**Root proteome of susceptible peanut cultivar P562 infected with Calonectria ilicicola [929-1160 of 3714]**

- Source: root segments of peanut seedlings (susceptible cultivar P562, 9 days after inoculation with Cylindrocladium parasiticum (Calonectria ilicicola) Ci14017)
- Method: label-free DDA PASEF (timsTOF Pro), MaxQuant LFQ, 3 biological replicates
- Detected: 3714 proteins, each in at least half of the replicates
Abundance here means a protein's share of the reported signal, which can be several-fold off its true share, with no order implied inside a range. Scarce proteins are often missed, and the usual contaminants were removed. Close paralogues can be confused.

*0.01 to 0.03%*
id	protein name
RYQ80005.1	peroxidase 72
RYQ81174.1	phospholipase D delta
RYQ81327.1	AP-4 complex subunit epsilon
RYQ81361.1	alpha-glucosidase 2
RYQ82056.1	probable cinnamyl alcohol dehydrogenase 1
RYQ82183.1	heat shock 70 kDa protein, mitochondrial
RYQ82567.1	pyruvate decarboxylase 1
RYQ84694.1	alpha-galactosidase 3
RYQ85493.1	26S proteasome non-ATPase regulatory subunit 11 homolog
RYQ85834.1	aldose 1-epimerase-like
RYQ86604.1	vestitone reductase-like
RYQ86660.1	MLP-like protein 43
RYQ86694.1	UPF0160 protein-like
RYQ87382.1	malonate--CoA ligase isoform X1
RYQ87869.1	serine carboxypeptidase-like 20
RYQ89073.1	linoleate 13S-lipoxygenase 3-1, chloroplastic-like
RYQ89515.1	ABC transporter B family member 11-like
RYQ90773.1	serine/threonine-protein phosphatase PP1-like
RYQ91835.1	glycolipid transfer protein 1
RYQ92202.1	probable glutathione S-transferase
RYQ92675.1	glycerol-3-phosphate dehydrogenase SDP6, mitochondrial
RYQ93667.1	ALG-2 interacting protein X
RYQ93730.1	UDP-glycosyltransferase 84B1-like
RYQ94199.1	staphylococcal nuclease domain-containing protein 1-like isoform X2
RYQ94367.1	elongation factor 1-gamma-like
RYQ96357.1	1-aminocyclopropane-1-carboxylate oxidase homolog 1-like isoform X1
RYQ96516.1	ras-related protein RABA1b
RYQ98163.1	protein TOC75, chloroplastic-like
RYQ98776.1	phosphoglycerate mutase-like protein
RYQ99030.1	UDP-glycosyltransferase 71K2-like
RYQ99857.1	probable signal peptidase complex subunit 2
RYR00240.1	beta-glucosidase BoGH3B-like isoform X2
RYR00566.1	LOW QUALITY PROTEIN: imidazole glycerol phosphate synthase hisHF, chloroplastic
RYR00717.1	ER membrane protein complex subunit 8/9 homolog
RYR01047.1	glutathione reductase, chloroplastic
RYR01307.1	polygalacturonase inhibitor-like
RYR02055.1	protein transport protein Sec24-like At3g07100
RYR02177.1	60S ribosomal protein L18-like
RYR03160.1	eukaryotic translation initiation factor 3 subunit A
RYR04272.1	peroxidase 44-like
RYR04601.1	acetyl-coenzyme A synthetase, chloroplastic/glyoxysomal
RYR05837.1	acidic mammalian chitinase-like
RYR06046.1	chaperone protein dnaJ 10-like isoform X1
RYR07280.1	venom phosphodiesterase 2-like
RYR07290.1	1-aminocyclopropane-1-carboxylate oxidase 1
RYR07683.1	40S ribosomal protein S7-like
RYR08010.1	dihydropyrimidine dehydrogenase (NADP(+)), chloroplastic
RYR09070.1	cytochrome b5
RYR10011.1	glutamate--glyoxylate aminotransferase 2
RYR10361.1	isoleucine--tRNA ligase, cytoplasmic-like
RYR12001.1	pyrophosphate--fructose 6-phosphate 1-phosphotransferase subunit beta
RYR12087.1	NADH-ubiquinone oxidoreductase 20.9 kDa subunit
RYR12115.1	enhancer of mRNA-decapping protein 4-like
RYR12138.1	farnesyl pyrophosphate synthase 1
RYR12317.1	ferredoxin--NADP reductase, root isozyme, chloroplastic
RYR12354.1	tubulin beta chain
RYR12501.1	probable NADH dehydrogenase [ubiquinone] 1 alpha subcomplex subunit 12
RYR14805.1	protein FATTY ACID EXPORT 3, chloroplastic
RYR16349.1	hypersensitive-induced response protein 2-like
RYR16641.1	putative 4-hydroxy-4-methyl-2-oxoglutarate aldolase 2
RYR16782.1	glutathione transferase GST 23-like
RYR17278.1	SAL1 phosphatase-like
RYR17659.1	transmembrane 9 superfamily member 1-like
RYR17709.1	eukaryotic peptide chain release factor GTP-binding subunit ERF3A-like
RYR17726.1	T-complex protein 1 subunit delta
RYR17751.1	mitochondrial import receptor subunit TOM40-1-like
RYR17781.1	ubiquitin fusion degradation protein 1 homolog
RYR18218.1	ATP-dependent 6-phosphofructokinase 5, chloroplastic-like
RYR18455.1	delta-1-pyrroline-5-carboxylate synthase
RYR19562.1	myosin heavy chain, skeletal muscle, adult
RYR21031.1	glycerophosphodiester phosphodiesterase GDPDL3-like
RYR21906.1	protein STRICTOSIDINE SYNTHASE-LIKE 3-like
RYR22340.1	tetraketide alpha-pyrone reductase 1-like
RYR22622.1	glycine-rich protein 2
RYR22850.1	probable NAD(P)H dehydrogenase (quinone) FQR1-like 1
RYR23135.1	osmotin-like protein
RYR23202.1	mediator of RNA polymerase II transcription subunit 36a-like
RYR23443.1	nicalin-1 isoform X1
RYR23479.1	probable galactinol--sucrose galactosyltransferase 2
RYR23507.1	copper methylamine oxidase-like
RYR23623.1	60S ribosomal protein L32-1-like
RYR23972.1	60S ribosomal protein L5
RYR25831.1	uricase-2 isozyme 2-like
RYR26652.1	uricase-2 isozyme 2-like
RYR26918.1	beta-glucosidase 11-like
RYR27007.1	LOW QUALITY PROTEIN: inosine-5-monophosphate dehydrogenase-like
RYR27324.1	glucose-6-phosphate 1-dehydrogenase, cytoplasmic isoform
RYR27891.1	1-aminocyclopropane-1-carboxylate oxidase homolog 4-like
RYR28962.1	lysosomal Pro-X carboxypeptidase
RYR30553.1	pyrophosphate-energized vacuolar membrane proton pump
RYR30567.1	bifunctional purple acid phosphatase 26
RYR30856.1	acylpyruvase FAHD1, mitochondrial
RYR31463.1	2-C-methyl-D-erythritol 4-phosphate cytidylyltransferase, chloroplastic
RYR31491.1	prolycopene isomerase, chloroplastic-like
RYR31495.1	outer envelope pore protein 37, chloroplastic
RYR31644.1	putative phospholipid-transporting ATPase 9
RYR31745.1	ras GTPase-activating protein-binding protein 2 isoform X1
RYR32362.1	40S ribosomal protein S9-2
RYR32409.1	nascent polypeptide-associated complex subunit alpha-like protein 1
RYR32437.1	protein ASPARTIC PROTEASE IN GUARD CELL 2
RYR32812.1	6-phosphogluconate dehydrogenase, decarboxylating 3-like
RYR33032.1	chorismate mutase 1, chloroplastic-like
RYR33098.1	diaminopimelate decarboxylase 1, chloroplastic-like
RYR33256.1	ribulose-phosphate 3-epimerase, cytoplasmic isoform-like
RYR33539.1	putative hydrolase YtaP
RYR34388.1	caffeoyl-CoA O-methyltransferase
RYR34414.1	zinc-binding alcohol dehydrogenase domain-containing protein 2
RYR34435.1	probable carboxylesterase 2
RYR34497.1	probable carboxylesterase 2
RYR35514.1	glutathione S-transferase F9-like
RYR35675.1	cationic peroxidase 2
RYR35703.1	nitronate monooxygenase
RYR35707.1	phospho-2-dehydro-3-deoxyheptonate aldolase 2, chloroplastic-like
RYR35723.1	peptidyl-prolyl cis-trans isomerase FKBP12
RYR35849.1	thioredoxin-like protein CXXS1
RYR35902.1	ubiquitin thioesterase otubain-like
RYR36503.1	phenylalanine ammonia-lyase 2
RYR36739.1	coiled-coil domain-containing protein SCD2-like
RYR36804.1	leukotriene A-4 hydrolase homolog
RYR37265.1	probable cinnamyl alcohol dehydrogenase
RYR37708.1	copper transport protein ATX1-like
RYR37941.1	ATP-dependent 6-phosphofructokinase 4, chloroplastic-like
RYR38084.1	acid phosphatase 1-like
RYR38139.1	phospholipase A1-IIdelta-like
RYR39246.1	bifunctional epoxide hydrolase 2-like
RYR39307.1	universal stress protein A-like protein
RYR39850.1	seed linoleate 9S-lipoxygenase-like
RYR39923.1	long chain acyl-CoA synthetase 8
RYR40050.1	NADH dehydrogenase [ubiquinone] 1 alpha subcomplex subunit 2-like
RYR40253.1	plasminogen activator inhibitor 1 RNA-binding protein-like
RYR40447.1	tryptophan--tRNA ligase, cytoplasmic
RYR40455.1	transmembrane 9 superfamily member 7
RYR40562.1	ubiquitin carboxyl-terminal hydrolase 6-like
RYR40891.1	3-isopropylmalate dehydratase small subunit 3-like
RYR40957.1	V-type proton ATPase subunit D-like
RYR41166.1	14 kDa zinc-binding protein-like
RYR41527.1	uncharacterized acetyltransferase At3g50280-like
RYR41604.1	dipeptidyl aminopeptidase 4
RYR41612.1	5-methylthioadenosine/S-adenosylhomocysteine nucleosidase 1-like
RYR42978.1	UDP-D-apiose/UDP-D-xylose synthase 2
RYR43407.1	ADP,ATP carrier protein 3, mitochondrial-like
RYR43455.1	fasciclin-like arabinogalactan protein 9
RYR44383.1	dynamin-2B-like
RYR44633.1	protein MEMO1
RYR45219.1	heat shock protein 90-6, mitochondrial isoform X1
RYR45414.1	phosphatidate cytidylyltransferase 1-like
RYR45975.1	MLP-like protein 34
RYR46219.1	probable aquaporin PIP-type 7a
RYR47791.1	acetyltransferase At1g77540
RYR49212.1	glycine-rich RNA-binding, abscisic acid-inducible protein-like
RYR49777.1	cyclase-associated protein 1
RYR50198.1	elongation factor 2-like isoform X2
RYR50354.1	probable glutathione S-transferase
RYR50420.1	1-aminocyclopropane-1-carboxylate oxidase homolog 1-like
RYR50455.1	protein SRG1-like
RYR51752.1	proliferating cell nuclear antigen
RYR51857.1	S-formylglutathione hydrolase
RYR51943.1	pyrroline-5-carboxylate reductase isoform X1
RYR51985.1	eukaryotic translation initiation factor 3 subunit C-like
RYR52358.1	ATP-citrate synthase alpha chain protein 2
RYR52496.1	mannosylglycoprotein endo-beta-mannosidase isoform X1
RYR52519.1	glutathione synthetase, chloroplastic
RYR52864.1	60S acidic ribosomal protein P1-1-like
RYR52958.1	tyrosine decarboxylase 1
RYR53205.1	cytochrome b-c1 complex subunit 9
RYR53526.1	pyridoxal kinase isoform X1
RYR54587.1	protein SIEVE ELEMENT OCCLUSION B-like
RYR55116.1	probable histone H2A variant 3
RYR55556.1	serine/threonine-protein phosphatase PP2A catalytic subunit
RYR55562.1	far upstream element-binding protein 2-like
RYR56362.1	hydroxymethylglutaryl-CoA synthase-like
RYR56843.1	2-methylene-furan-3-one reductase-like
RYR57312.1	NADH dehydrogenase [ubiquinone] 1 beta subcomplex subunit 10-B
RYR59112.1	40S ribosomal protein S3a
RYR59424.1	spermidine synthase
RYR59978.1	LOW QUALITY PROTEIN: ubiquitin receptor RAD23d
RYR59996.1	40S ribosomal protein S7-like isoform X1
RYR60451.1	probable endo-1,3(4)-beta-glucanase ARB_01444
RYR60779.1	subtilisin-like protease Glyma18g48580 isoform X2
RYR60811.1	2-dehydro-3-deoxyphosphooctonate aldolase
RYR61078.1	bifunctional L-3-cyanoalanine synthase/cysteine synthase 1, mitochondrial
RYR61217.1	phosphomannomutase
RYR61520.1	alpha-galactosidase 1-like
RYR61649.1	proactivator polypeptide-like 1
RYR61753.1	putative GDP-L-fucose synthase 2 isoform X2
RYR62247.1	probable glutathione S-transferase
RYR63497.1	40S ribosomal protein S15a-1
RYR64291.1	NADH dehydrogenase [ubiquinone] 1 alpha subcomplex subunit 13-B
RYR64611.1	glutelin type-A 2-like
RYR64740.1	NADH dehydrogenase [ubiquinone] iron-sulfur protein 8, mitochondrial
RYR64871.1	probable methyltransferase PMT2
RYR65963.1	acyl-coenzyme A oxidase 2, peroxisomal
RYR65975.1	bifunctional aspartate aminotransferase and glutamate/aspartate-prephenate aminotransferase-like[Arachis duranensis](predicted)
RYR66092.1	26S proteasome non-ATPase regulatory subunit 12 homolog A-like
RYR66200.1	phosphoribosylformylglycinamidine cyclo-ligase, chloroplastic/mitochondrial
RYR66553.1	probable serine/threonine-protein kinase At5g41260
RYR66781.1	nucleoside diphosphate kinase III, chloroplastic/mitochondrial
RYR66811.1	dynamin-related protein 5A
RYR66860.1	DNA damage-binding protein 1a
RYR67971.1	probable lactoylglutathione lyase, chloroplastic
RYR68522.1	60S ribosomal protein L17-2-like
RYR69401.1	purple acid phosphatase-like
RYR69660.1	myosin-9
RYR69913.1	putative amidase C869.01
RYR70027.1	ras-related protein Rab7
RYR70257.1	ubiquitin-conjugating enzyme E2 7
RYR70714.1	60S ribosomal protein L22-2-like
RYR71135.1	methionine aminopeptidase 1A
RYR71182.1	peroxidase 21
RYR71274.1	DEAD-box ATP-dependent RNA helicase 38-like
RYR71687.1	hydroxyisourate hydrolase-like
RYR72871.1	aldo-keto reductase family 4 member C9-like
RYR73437.1	L-galactono-1,4-lactone dehydrogenase, mitochondrial
RYR73797.1	alcohol dehydrogenase class-3
RYR74815.1	hydroquinone glucosyltransferase-like
RYR75348.1	40S ribosomal protein S8
RYR75357.1	NAD-dependent malic enzyme 62 kDa isoform, mitochondrial isoform X1
RYR75706.1	phenylalanine--tRNA ligase beta subunit, cytoplasmic isoform X1
RYR75825.1	serine-threonine kinase receptor-associated protein-like
RYR76106.1	cytochrome b561 and DOMON domain-containing protein At5g47530-like
RYR76129.1	major latex allergen Hev b 5-like
RYR76321.1	putative germin-like protein 2-1
RYR76437.1	pathogenesis-related protein STH-2-like
RYR76468.1	dihydrolipoyl dehydrogenase 2, chloroplastic
RYR76642.1	blue copper protein-like
RYR76858.1	eukaryotic translation initiation factor isoform 4G-1
RYR77334.1	alpha-aminoadipic semialdehyde synthase
RYR78024.1	monocopper oxidase-like protein SKU5
RYR78306.1	poly(U)-specific endoribonuclease-B
RYR78640.1	subtilisin-like protease SBT1.7
RYR79603.1	peptidyl-prolyl cis-trans isomerase CYP19-4
RYR79650.1	alpha-glucan phosphorylase, H isozyme